# Mief1, Mitochondrial dynamics protein MID51 in Mus musculus [Q8BGV8]

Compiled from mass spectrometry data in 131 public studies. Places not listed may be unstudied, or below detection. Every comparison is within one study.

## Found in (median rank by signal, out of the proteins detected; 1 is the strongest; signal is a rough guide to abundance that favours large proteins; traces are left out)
* late 2-cell embryo; #1700 of 5200 (2 studies, 1100 to 2200)
* late 1-cell embryo; #1800 of 5200 (2 studies, 1300 to 2200)
* heart left ventricle; #2200 of 4600 (2 studies, 1500 to 2800)
* MII oocytes; #2400 of 5200 (2 studies, 2300 to 2400)
* dentate gyrus; #2300 of 4700 (1 study)
* Hepa 1-6 cells; #3000 of 7800 (1 study)
* muscle-tendon junction; #2000 of 3400 (1 study)
* naive CD4+ T cells; #2300 of 4500 (1 study)
* primary neurons; #3300 of 9200 (1 study)
* heart; #2400 of 4700 (4 studies, 1900 to 2700)
* ovary; #2700 of 5900 (1 study)
* small intestine; #3000 of 6900 (1 study)
* activated CD4+ T cells; #2500 of 4400 (1 study)
* cerebellum; #3100 of 7000 (2 studies, 2600 to 3700)
* subcutaneous adipose tissue; #3500 of 8700 (1 study)
* MH22a cells; #3000 of 6300 (1 study)
* thalamus; #3700 of 8800 (1 study)
* immortalized bone marrow-derived macrophages; #3200 of 6300 (1 study)
* soleus muscle; #2800 of 4900 (2 studies, 2700 to 2900)
* visceral adipose tissue; #3800 of 8700 (1 study)
* RAW264.7 cells; #3200 of 6200 (1 study)
* hypothalamus; #3400 of 7100 (2 studies, 2200 to 4600)
* cortex; #3300 of 6700 (1 study)
* C2C12 myotubes; #3000 of 5300 (2 studies, 2400 to 3700)
* olfactory bulb; #2500 of 3600 (1 study)
* brown adipose tissue; #3300 of 6000 (4 studies, 2000 to 3700)
* hippocampus; #3500 of 6700 (7 studies, 2700 to 4700)
* spinal cord macrophages; #4000 of 8400 (1 study)
* right ventricle; #3100 of 5000 (2 studies, 3100 to 3200)
* left ventricle; #3100 of 4900 (3 studies, 2800 to 3200)
* J774A.1 cells; #3400 of 5900 (1 study)
* brain; #3700 of 6800 (12 studies, middle half 3500 to 4100)
* microglia; #3900 of 7400 (1 study)
* intestinal epithelial cells; #3900 of 7300 (1 study)
* cortical neurons; #4000 of 7700 (2 studies, 3900 to 4200)
* CD4+ T cells; #3900 of 7100 (2 studies, 3000 to 4800)
* colon epithelial cells; #3100 of 4700 (1 study)
* striatum; #4200 of 8300 (2 studies, 3600 to 4700)
* embryonic stem cells; #3800 of 6800 (5 studies, 3100 to 4600)
* colon epithelium (Mus musculus with Citrobacter rodentium); #3700 of 6300 (1 study)
* Th17 cells; #3600 of 6000 (1 study)
* mIMCD3 cells; #3500 of 5400 (1 study)
* mini-oocytes; #3700 of 6000 (1 study)
* left atrium; #3500 of 5300 (2 studies, 3300 to 3700)
* cerebral cortex; #4200 of 7200 (3 studies, 3900 to 4600)
* prefrontal cortex; #4000 of 6400 (1 study)
* embryonic fibroblasts; #4000 of 6400 (3 studies, 3400 to 5800)
* hepatocytes; #4200 of 7100 (2 studies, 4000 to 4400)
* Neuro-2a cells; #4300 of 7200 (2 studies, 3900 to 4600)
* glomerulus; #4000 of 6300 (3 studies, 3400 to 4100)
* retina; #4000 of 6100 (1 study)
* NSC-34 cells; #4100 of 6300 (1 study)
* skeletal muscle; #4000 of 5900 (2 studies, 2100 to 5800)
* MIN6 cells; #4700 of 8300 (1 study)
* thoracic aorta; #4600 of 7900 (1 study)
* IMG microglial cells; #4600 of 7800 (2 studies, 4500 to 4800)
* liver; #4500 of 7300 (12 studies, middle half 3800 to 5000)
* bone marrow-derived macrophages; #4300 of 6400 (2 studies, 3400 to 5200)
* glomeruli; #5300 of 9700 (1 study)
* somites; #4800 of 7800 (1 study)
* kidney; #4500 of 6800 (7 studies, 3500 to 5200)
* testis; #5100 of 8500 (4 studies, 4000 to 6900)
* spermatocytes; #4700 of 7000 (1 study)
* posterior presomitic mesoderm; #4900 of 7800 (1 study)
* kidney tubules; #4600 of 6600 (1 study)
* CD8+ T cells; #4800 of 7300 (2 studies, 4500 to 5100)
* fibroblasts; #5100 of 7900 (1 study)
* anterior presomitic mesoderm; #5100 of 7800 (1 study)
* round spermatids; #4900 of 7000 (1 study)
* C2C12 cells; #5000 of 7200 (1 study)
* thymus; #5400 of 8000 (1 study)
* stomach; #5300 of 7700 (1 study)
* lung; #6400 of 9700 (1 study)

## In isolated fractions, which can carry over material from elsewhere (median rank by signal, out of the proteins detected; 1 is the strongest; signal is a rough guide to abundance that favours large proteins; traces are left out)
* brown adipose tissue, mitochondria; #1300 of 4300 (1 study)
* hippocampus, synaptosomes; #2100 of 8100 (1 study)

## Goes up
* mouse EPP2 pancreatic cancer cells with doxycycline-induced Cas9 | Ctu1 knockout vs control, both with 50 nM rapamycin | 1.5x (n=5)
* mouse EPP2 pancreatic cancer cells with doxycycline-induced Cas9 | Elp3 knockout vs control, both with 50 nM rapamycin | 1.6x (n=5)
* kidney of C57BL/6J mice | 4 weeks vs 1 week of age | 1.5x (n=10)
* oocytes isolated from mouse ovaries | postnatal day 15 vs day 10 | 2x (n=6)
* subcutaneous white adipose tissue of male C57BL/6J mice | cold (5 °C) vs thermoneutral (30 °C), 3 weeks | 1.9x (n=5)

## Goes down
* EpCAM+ colonic epithelial cells sorted from distal colon of C57BL/6 mice | wild-type C. rodentium-attached cells (6 dpi) vs uninfected | 1.6x (n=3)
* EpCAM+ colonic epithelial cells sorted from distal colon of C57BL/6 mice | CRM12 C. rodentium-attached cells (6 dpi) vs uninfected | 1.7x (n=3)
* right ventricle of mice | Pkp2 conditional knockout vs control | 1.5x (n=5)

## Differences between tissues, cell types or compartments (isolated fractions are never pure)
* Mus musculus | liver vs brain | 1.4x lower (n=2)
* heart tissue of mice | right atrium vs right ventricle | 1.9x lower (n=3)

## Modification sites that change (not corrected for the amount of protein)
* S55 phosphorylation (Q8BGV8): mouse 3T3-L1 adipocytes differentiated in culture | insulin (100 nM, 10 min) vs no insulin, in MPQ-treated cells | 1.7x lower (n=4)
* S55 phosphorylation (Q8BGV8): mouse Ba/F3 pro-B cells expressing JAK2 | EPO vs untreated, wild-type JAK2 | 1.7x lower (n=4)
* S55 phosphorylation (Q8BGV8): mouse Ba/F3 pro-B cells expressing JAK2 | ruxolitinib and EPO vs EPO alone, wild-type JAK2 | 2x higher (n=4)
* S55 phosphorylation (Q8BGV8): liver of adult male fasted mice with inducible hepatocyte-specific Lkb1 deletion or Cre-negative Lkb1 flox littermate controls | hepatocyte Lkb1 knockout vs wild type, fasted | 3.1x lower (n=4)
* S55 phosphorylation (Q8BGV8): mouse NIH3T3 cell clones stably expressing human Erk1 | day 3 vs day 1 after plating, Erk1 R84H | 3.4x lower (n=3)
* S59 phosphorylation (Q8BGV8): mouse 3T3-L1 adipocytes differentiated in culture | insulin (100 nM, 10 min) vs no insulin, in MPQ-treated cells | 1.7x lower (n=4)
* S59 phosphorylation (Q8BGV8): mouse NMuMG mammary epithelial cells stably expressing the indicated construct | Fgfr2 lacking exon 18 overexpression vs GFP | 2.3x higher (n=4)
* S79 phosphorylation (Q8BGV8): mouse embryonic stem cells grown in SILAC medium | etoposide (0.5 µM, 4 h) vs untreated | 4.3x lower (n=2)
* S94 phosphorylation (Q8BGV8): mouse 3T3-L1 adipocytes differentiated in culture | dexamethasone vs untreated, both insulin-stimulated | 1.6x higher (n=4)
* T58 phosphorylation (Q8BGV8): mouse 3T3-L1 adipocytes differentiated in culture | insulin (100 nM, 10 min) vs no insulin, in MPQ-treated cells | 3.6x higher (n=4)